Title: Agrin (AGRN), Homo sapiens [O00468] (entries 1 to 248 of 995)

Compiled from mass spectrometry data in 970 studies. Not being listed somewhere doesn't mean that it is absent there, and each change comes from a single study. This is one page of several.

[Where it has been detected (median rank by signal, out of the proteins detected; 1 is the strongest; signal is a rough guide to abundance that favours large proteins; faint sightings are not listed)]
* inner limiting membrane	#12 of 670 (1 study)
* epiretinal membrane	#18 of 1200 (1 study)
* glomerulus	#22 of 1600 (6 studies, 14 to 55)
* iris	#35 of 2800 (1 study)
* glomeruli	#19 of 790 (5 studies, 11 to 35)
* kidney tubulointerstitium	#140 of 6800 (1 study)
* lens capsule	#48 of 680 (2 studies, 32 to 65)
* ovarian carcinoma	#130 of 4400 (1 study)
* pancreatic neuroendocrine neoplasm	#190 of 7000 (1 study)
* KURAMOCHI cells	#160 of 5100 (1 study)
* tubulointerstitium	#88 of 1300 (1 study)
* thyroid	#110 of 1900 (3 studies, 98 to 770)
* kidney cortex	#170 of 4600 (2 studies, 160 to 180)
* SW1710 cells	#140 of 2500 (1 study)
* thyroid gland	#180 of 4000 (3 studies, 140 to 470)
* tumor	#230 of 6200 (1 study)
* iPSC-derived cardioids	#200 of 4600 (1 study)
* craniopharyngioma	#180 of 3600 (1 study)
* lung fibroblasts on scaffold	#61 of 390 (1 study)
* lentoid bodies	#290 of 8700 (1 study)
* renal proximal tubular epithelial cells	#290 of 7500 (1 study)
* amniotic fluid cells	#140 of 1800 (3 studies, 110 to 1500)
* renal proximal tubular epithelial cells (Homo sapiens with BK polyomavirus)	#300 of 7500 (1 study)
* NIH:OVCAR-3 cells	#250 of 4900 (1 study)
* retinal pigment epithelium	#320 of 7100 (1 study)
* iPSC-derived astrocytes (Homo sapiens with JC polyomavirus)	#330 of 7600 (1 study)
* N/TERT-1 keratinocytes	#320 of 6900 (1 study)
* kidney tubules	#290 of 5000 (1 study)
* iPSC-derived neural cells	#390 of 8300 (1 study)
* breast lobules	#130 of 900 (1 study)
* neural stem cell spheroids	#230 of 2600 (1 study)
* urothelial cells (Homo sapiens with BK polyomavirus)	#420 of 7500 (1 study)
* BT-20 cells	#450 of 8100 (1 study)
* alveolar type 2 epithelial cells	#260 of 2600 (1 study)
* pancreatic duct-like organoids	#370 of 5200 (2 studies, 58 to 670)
* urothelial cells	#450 of 7500 (1 study)
* MFM223 and MDA-MB-231 cells	#430 of 6900 (1 study)
* 3D intestinal model	#170 of 1100 (1 study)
* vitreous humor	#140 of 640 (3 studies, 66 to 320)
* anterior lens capsule	#410 of 5500 (1 study)
* stem cell-derived cardiomyocyte aggregates	#370 of 4000 (1 study)
* kidney organoids	#380 of 3800 (2 studies, 350 to 400)
* paraganglioma	#360 of 3500 (1 study)
* enteroids	#510 of 6300 (1 study)
* aqueous humor	#180 of 740 (6 studies, 100 to 260)
* HBLAK cells	#320 of 2400 (1 study)
* choroid plexus organoids	#520 of 6300 (1 study)
* OVSAHO cells	#460 of 5000 (1 study)
* lymph node	#290 of 2000 (1 study)
* meninges	#350 of 2800 (2 studies, 120 to 580)
* astrocytes (Homo sapiens with Severe acute respiratory syndrome coronavirus 2)	#500 of 5600 (1 study)
* IGROV1 cells	#540 of 5200 (1 study)
* kidney	#410 of 3000 (9 studies, middle half 220 to 520)
* 3D bone model	#460 of 3300 (1 study)
* CA1 region of hippocampus	#600 of 5300 (1 study)
* urine	#250 of 900 (13 studies, middle half 210 to 360)
* pancreatic cancer cell lines	#500 of 3500 (1 study)
* astrocytes (Homo sapiens with Human immunodeficiency virus 1 with Severe acute respiratory syndrome coronavirus 2)	#630 of 5600 (1 study)
* synovial membrane	#700 of 7000 (1 study)
* OKF6/TERT1 cells	#550 of 4100 (1 study)
* iPSC-derived neuronal cells	#750 of 7600 (1 study)
* nasal mucosa	#540 of 4000 (1 study)
* SU.86.86 cells	#790 of 7900 (1 study)
* HK-2 cells (Homo sapiens with Severe acute respiratory syndrome coronavirus 2)	#580 of 4300 (1 study)
* 3D intestinal model (Homo sapiens with Entamoeba histolytica)	#320 of 1200 (1 study)
* breast	#560 of 3900 (4 studies, 360 to 1200)
* exocrine pancreas	#750 of 6700 (1 study)
* midbrain organoids	#610 of 4400 (2 studies, 160 to 1100)
* cerebrospinal fluid	#270 of 860 (25 studies, middle half 230 to 340)
* cardiac organoids	#670 of 5200 (2 studies, 450 to 890)
* ovarian tumor	#800 of 7300 (3 studies, 670 to 2400)
* cerebral arteries	#190 of 430 (1 study)
* proximal tubular epithelial cells	#750 of 6400 (1 study)
* iPSC-derived retinal pigment epithelium	#820 of 7600 (1 study)
* lung	#520 of 3100 (11 studies, middle half 350 to 610)
* hippocampus	#620 of 4200 (3 studies, 480 to 1200)
* thoracic aorta	#790 of 6800 (1 study)
* entorhinal cortex	#670 of 4800 (1 study)
* pancreatic tumor	#690 of 5100 (4 studies, 590 to 770)
* left ventricle myocardium	#520 of 2800 (1 study)
* H226 cells	#550 of 3100 (1 study)
* inner annulus fibrosus	#300 of 970 (1 study)
* maternal-fetal contact region	#340 of 1200 (1 study)
* HT-29 cells	#810 of 6800 (5 studies, 120 to 1600)
* trigeminal ganglion	#470 of 2300 (1 study)
* DKFZ-BT66 cells	#750 of 5700 (1 study)
* perirhinal cortex	#700 of 4900 (1 study)
* vestibular schwannoma	#230 of 530 (1 study)
* pancreatic islets	#770 of 5800 (2 studies, 620 to 910)
* medulloblastoma tumor	#920 of 8300 (1 study)
* medulloblastoma	#900 of 7700 (2 studies, 890 to 910)
* brain capillary	#210 of 390 (1 study)
* prefrontal cortex	#980 of 8500 (1 study)
* patient-derived tumoroids	#870 of 6600 (1 study)
* metastatic pancreatic ductal adenocarcinoma tumor	#910 of 7000 (1 study)
* KYSE-270 cells	#1000 of 8300 (1 study)
* JJN-3 cells	#1000 of 8400 (1 study)
* iPSC-derived cardiac cells	#940 of 6800 (1 study)
* sperm	#720 of 4000 (7 studies, 580 to 1700)
* SCC13 cells	#760 of 4400 (1 study)
* pancreas	#780 of 4500 (5 studies, 490 to 1900)
* coronary artery	#350 of 880 (1 study)
* embryoid bodies	#1000 of 7200 (1 study)
* temporal artery	#780 of 4200 (1 study)
* substantia nigra	#860 of 5000 (2 studies, 640 to 1100)
* retina	#780 of 4100 (2 studies, 420 to 1100)
* A549 cells (Homo sapiens with Simian adenovirus Y25 with Severe acute respiratory syndrome coronavirus 2)	#980 of 6400 (1 study)
* premotor cortex	#750 of 3700 (1 study)
* brainstem organoids	#680 of 3000 (1 study)
* HFFF2 cells	#1000 of 6700 (1 study)
* Calu-3 cells	#1100 of 7400 (2 studies, 800 to 1400)
* mammary xenograft tumor (Homo sapiens with Mus musculus)	#1100 of 8100 (1 study)
* DKFZ-BT40 cells	#960 of 5600 (1 study)
* cerebral organoids	#1000 of 6100 (7 studies, 210 to 2600)
* kidney tubular epithelial cells	#1200 of 9200 (1 study)
* amnion	#590 of 2100 (1 study)
* pancreatic stroma	#580 of 2000 (1 study)
* melanoma	#1100 of 7300 (3 studies, 920 to 3200)
* astrocytes	#910 of 4800 (2 studies, 460 to 1400)
* A549-hACE2 cells	#1100 of 6700 (1 study)
* diffuse intrinsic pontine glioma cells	#760 of 3300 (1 study)
* iPSC-derived neurons	#1100 of 6900 (5 studies, 700 to 2600)
* motor cortex	#740 of 3000 (1 study)
* prostate cancer cells	#1100 of 7100 (3 studies, 690 to 4700)
* placenta barrier model	#1100 of 7000 (1 study)
* A549-hACE2 cells (Homo sapiens with Severe acute respiratory syndrome coronavirus 2)	#1100 of 6700 (1 study)
* OVCAR-3 cells	#1200 of 7300 (3 studies, 820 to 2700)
* endometrial organoids	#440 of 1100 (1 study)
* peripheral nerve	#290 of 450 (1 study)
* interventricular septum	#1000 of 5400 (1 study)
* metastatic tumor	#640 of 2100 (1 study)
* vertebra bone marrow	#1000 of 5400 (1 study)
* intestinal epithelial cell monolayers	#1000 of 5500 (1 study)
* neural progenitor cells	#1200 of 7300 (3 studies, 930 to 3700)
* jejunal enteroids	#1200 of 6700 (1 study)
* pelvis bone marrow	#1100 of 5500 (1 study)
* uterine fluid	#710 of 2400 (1 study)
* left atrial appendage	#670 of 2200 (1 study)
* NP/inner annulus fibrosus	#460 of 990 (1 study)
* prostate	#740 of 2500 (3 studies, 540 to 2100)
* SK-OV-3 cells	#1000 of 4800 (3 studies, 720 to 2500)
* skeletal muscle organoids	#450 of 920 (1 study)
* hESC-derived organoids	#1300 of 7200 (1 study)
* pancreatic tumor epithelium	#840 of 3200 (1 study)
* sweat	#460 of 920 (2 studies)
* meningioma	#600 of 1600 (2 studies, 350 to 860)
* iPSC-derived astrocytes	#1300 of 6800 (4 studies, 360 to 1800)
* heart	#910 of 3500 (4 studies, 570 to 1300)
* blood outgrowth endothelial cells	#1400 of 8300 (1 study)
* VM-Cub-1 cells	#760 of 2400 (1 study)
* outer annulus fibrosus	#610 of 1500 (1 study)
* nucleus pulposus	#450 of 830 (1 study)
* pelvis	#1200 of 5400 (1 study)
* breast tumor	#1000 of 4100 (5 studies, 640 to 1800)
* skull bone marrow	#1000 of 4300 (1 study)
* intestinal organoid monolayers (Homo sapiens with microbial community)	#1300 of 6300 (1 study)
* decidua	#690 of 1900 (1 study)
* pericytes (Homo sapiens with Severe acute respiratory syndrome coronavirus 2)	#1300 of 6500 (1 study)
* pancreatic tumor stroma	#710 of 1900 (1 study)
* valve interstitial cells	#1400 of 7600 (1 study)
* liver metastasis	#1400 of 7000 (1 study)
* skin	#1100 of 4700 (5 studies, 1100 to 3300)
* high-grade glioma	#960 of 3500 (2 studies, 650 to 1300)
* adrenal gland	#1300 of 6300 (3 studies, 650 to 2100)
* telencephalic organoids	#1300 of 5900 (1 study)
* ovarian clear cell carcinoma cells	#1300 of 6100 (1 study)
* brain organoids (Homo sapiens with Oropouche virus)	#1200 of 5200 (1 study)
* glioblastoma cells	#1400 of 6800 (4 studies, 330 to 3700)
* Panc 10.05 cells	#1300 of 5500 (1 study)
* trophoblast stem cells	#1200 of 5200 (2 studies, 1100 to 1400)
* bronchial epithelial cells (Homo sapiens with Severe acute respiratory syndrome coronavirus 2)	#1300 of 5400 (1 study)
* colorectal cancer organoid cells	#1200 of 4700 (2 studies, 1100 to 1300)
* olfactory mucosa	#1000 of 3300 (1 study)
* gingival fibroblasts (Homo sapiens with Human alphaherpesvirus 1)	#1300 of 5200 (1 study)
* NCI-H1568 cells	#1500 of 7200 (1 study)
* mesenchymal stem cells	#1400 of 6300 (1 study)
* colon organoids	#1000 of 3300 (3 studies, 820 to 1700)
* cerebral cortex	#1300 of 5500 (5 studies, 1100 to 2000)
* cardiac endothelial cells	#1600 of 8400 (1 study)
* occipital artery	#1200 of 4200 (1 study)
* HepG2 cells	#1400 of 6200 (19 studies, middle half 1000 to 2300)
* uterosacral ligament	#530 of 870 (1 study)
* liver endothelial cells	#1700 of 8400 (1 study)
* Calu-3 cells (Homo sapiens with Severe acute respiratory syndrome coronavirus 2)	#1600 of 7400 (4 studies, 1300 to 1900)
* skin dermal-epidermal junction	#550 of 920 (1 study)
* intestine	#920 of 2600 (1 study)
* iPSC-derived cardiomyocytes	#1400 of 6000 (5 studies, 950 to 3800)
* glioblastoma tumor	#1000 of 3100 (1 study)
* pericytes (Homo sapiens with Human immunodeficiency virus 1 with Severe acute respiratory syndrome coronavirus 2)	#1500 of 6500 (1 study)
* placental villi (Homo sapiens with Zika virus)	#1000 of 3200 (1 study)
* HBEC3-KT cells	#1300 of 4600 (1 study)
* SW1990 cells	#1600 of 7000 (1 study)
* esophagus	#1400 of 5800 (3 studies, 1000 to 1700)
* OE33 cells	#1400 of 5500 (1 study)
* hepatocyte-like cells	#1100 of 3300 (1 study)
* pericytes	#1500 of 6500 (1 study)
* pheochromocytoma cells	#1100 of 3600 (1 study)
* bronchial epithelial cells (Homo sapiens with Severe acute respiratory syndrome-related coronavirus)	#1400 of 5400 (1 study)
* HFFF2 cells (Homo sapiens with Human betaherpesvirus 5)	#1600 of 6800 (1 study)
* foreskin fibroblasts	#1600 of 7200 (1 study)
* iPSC-derived cortical neurons	#1400 of 5500 (2 studies, 1100 to 1700)
* ARPE-19 cells	#1500 of 6600 (2 studies, 450 to 2600)
* bile	#860 of 2000 (2 studies, 710 to 1000)
* lung tumor	#1300 of 4700 (5 studies, 320 to 1500)
* right atrial appendage	#1200 of 3900 (1 study)
* brainstem	#1200 of 4000 (1 study)
* placental villi	#1100 of 3200 (1 study)
* Hep3B2.1-7 cells	#1600 of 6600 (1 study)
* semen	#680 of 1300 (2 studies, 240 to 1100)
* HepaRG cells	#910 of 2200 (1 study)
* CaOV3 cells	#1400 of 5000 (1 study)
* MD55A3 cells	#1700 of 7700 (1 study)
* SCaBER cells	#1400 of 5400 (1 study)
* left ventricle	#1400 of 5000 (5 studies, 900 to 1700)
* bile duct	#1300 of 4600 (1 study)
* carotid artery	#910 of 2200 (1 study)
* myospheres	#980 of 2500 (1 study)
* LM2 cells	#1700 of 7400 (1 study)
* Hs 766T cells	#1000 of 2700 (1 study)
* iPSC-derived endothelial cells	#1600 of 6700 (1 study)
* Purkinje cells	#1200 of 3400 (1 study)
* NCI-H660 cells	#2000 of 9500 (1 study)
* luminal progenitor cells	#1500 of 5800 (1 study)
* aortic valve	#1300 of 3800 (1 study)
* cerebellum	#1200 of 3700 (3 studies, 590 to 1500)
* dermis	#1000 of 2500 (2 studies, 550 to 1500)
* RPTEC/TERT1 cells	#1200 of 3300 (2 studies)
* MRC-5 cells	#1600 of 5900 (1 study)
* endometrium	#1300 of 4000 (1 study)
* prostate tumor orthograft (Homo sapiens with Mus musculus)	#1100 of 3000 (1 study)
* bronchial epithelial cells	#1400 of 4600 (2 studies, 1200 to 1700)
* femoral artery	#1300 of 3600 (1 study)
* heart left ventricle	#1200 of 3100 (5 studies, 860 to 1700)
* A-498 cells	#1500 of 5300 (2 studies, 1100 to 2000)
* pancreatic stellate cells	#1400 of 4200 (1 study)
* colorectal tumor	#1500 of 4700 (4 studies, 130 to 1800)
* induced neurons	#1900 of 7600 (3 studies, 480 to 2000)
* right atrium	#1600 of 5200 (2 studies, 1500 to 1600)
* muscle-tendon tissue	#1200 of 3000 (1 study)
* brain	#1500 of 4500 (4 studies, 610 to 2500)
* PEO1 cells	#1700 of 6300 (1 study)
* alveoli	#830 of 1400 (1 study)
* epithelium overlying fibroblastic foci	#1100 of 2500 (1 study)
* embryo	#770 of 1200 (1 study)
* OECM-1 cells	#1800 of 6700 (1 study)
* JHOC-5 cells	#1800 of 6900 (2 studies, 890 to 2800)
* oral squamous cell carcinoma	#1500 of 4600 (1 study)
* Capan-2 cells	#1100 of 2400 (1 study)